HAPLN3 – HAPLN3 protein, Bos taurus

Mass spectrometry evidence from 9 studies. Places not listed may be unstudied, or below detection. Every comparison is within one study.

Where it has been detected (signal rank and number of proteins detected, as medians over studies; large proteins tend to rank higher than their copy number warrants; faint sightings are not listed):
• vitreous humor | #140 of 1200 (1 study)
• embryo | #240 of 1700 (1 study)
• oocytes | #210 of 700 (2 studies, 180 to 240)
• 4-6 cell embryo | #440 of 1600 (1 study)
• blastocyst | #790 of 2200 (2 studies, 790 to 800)
• 8-12 cell embryo | #780 of 1600 (1 study)
• cumulus cells | #1000 of 2100 (1 study)

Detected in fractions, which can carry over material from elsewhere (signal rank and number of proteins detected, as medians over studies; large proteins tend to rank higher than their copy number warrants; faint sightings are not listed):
• ovarian cortex, decellularized extracellular matrix | #190 of 1900 (1 study)
• ovarian medulla, decellularized extracellular matrix | #660 of 2200 (1 study)

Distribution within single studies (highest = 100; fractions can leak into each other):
• ovarian cortex decellularized extracellular matrix 100, ovarian medulla decellularized extracellular matrix 22, oviduct decellularized extracellular matrix 4

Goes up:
• culture medium of knee articular cartilage explants from 1-2-week-old calves | TNFα/IL-6/sIL-6R cytokines vs untreated | 2.2x (n=3)
• culture medium of knee articular cartilage explants from 1-2-week-old calves | injury plus cytokines vs untreated | 3x (n=3)

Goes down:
• culture medium of knee articular cartilage explants from 1-2-week-old calves | dexamethasone vs untreated | 2.2x (n=3)
• culture medium of knee articular cartilage explants from 1-2-week-old calves | dexamethasone vs none, both with cytokines | 2x (n=3)

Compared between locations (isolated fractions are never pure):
• Bos taurus decellularized extracellular matrix | ovarian cortex vs ovarian medulla | 4.4x higher (n=10)